Title: Polar metabolite differences between human primary fibrolamellar carcinoma and adjacent non-malignant liver

Primary fibrolamellar carcinoma (FLC) tumors were compared with non-malignant liver tissue taken adjacent to tumors, using targeted HILIC LC-MS of central carbon metabolites. FLC is driven by a DNAJB1–PRKACA fusion kinase. The study proposes that FLC rewires amino acid metabolism toward proline synthesis, with high ornithine aminotransferase and low ornithine transcarbamylase activity.

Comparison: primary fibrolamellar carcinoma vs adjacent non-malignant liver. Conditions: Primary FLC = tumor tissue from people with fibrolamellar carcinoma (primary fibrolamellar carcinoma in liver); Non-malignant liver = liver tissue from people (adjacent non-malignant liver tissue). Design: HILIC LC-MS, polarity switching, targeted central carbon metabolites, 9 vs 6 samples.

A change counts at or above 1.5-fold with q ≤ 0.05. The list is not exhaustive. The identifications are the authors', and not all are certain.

Of 135 compounds tested, 12 were higher and 17 lower in “Primary FLC” than in “Non-malignant liver”.

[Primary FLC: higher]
- Gluconic acid; 5.5-fold, q=0.03
- Leucine; 4.5-fold, q=0.008
- Proline; 4.4-fold, q=0.01
- NMN; 3.7-fold, q=0.02
- 2-Oxoglutaric acid; 3.4-fold, q=0.04
- 1-Methylnicotinamide; 2.9-fold, q=0.02
- Uracil; 2.6-fold, q=0.02
- Thymine; 2.4-fold, q=0.02
- Ribulose; 1.9-fold, q=0.05
- Lactic acid; 1.9-fold, q=0.03
- Nicotinamide; 1.9-fold, q=0.03
- Cytosine; 1.8-fold, q=0.05

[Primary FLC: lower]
- Sedoheptulose 7-phosphate; 8.2-fold, q=0.0002
- CAR 3:0; 4.6-fold, q=0.004
- Glucose 6-phosphate; 4.3-fold, q=0.02
- IMP; 3.9-fold, q=0.01
- N-Acetylglutamine; 3.6-fold, q=0.007
- Adenosine; 3.5-fold, q=0.02
- CAR 6:0; 3.5-fold, q=0.01
- Glucose; 3.5-fold, q=0.01
- Ribose 5-phosphate; 3.3-fold, q=0.02
- N-Acetylasparagine; 3.2-fold, q=0.02
- Citrulline; 2.8-fold, q=0.007
- Caprylic acid; 2.7-fold, q=0.04
- Carnitine; 2.6-fold, q=0.001
- Glutamine; 2.5-fold, q=0.003
- GMP; 2.4-fold, q=0.03
- 2-Hydroxyhexanoic acid; 1.9-fold, q=0.03
- Betaine; 1.7-fold, q=0.03

Proline and the branched-chain amino acid leucine are higher in tumor, while citrulline, the product of ornithine transcarbamylase, and glutamine are lower. Glucose, glucose 6-phosphate and the pentose phosphate intermediates sedoheptulose 7-phosphate and ribose 5-phosphate are lower, as are carnitine and short-chain acylcarnitines. The samples come from a mixed group of patients rather than strictly matched tumor–liver pairs, so differences between individuals add to the variation.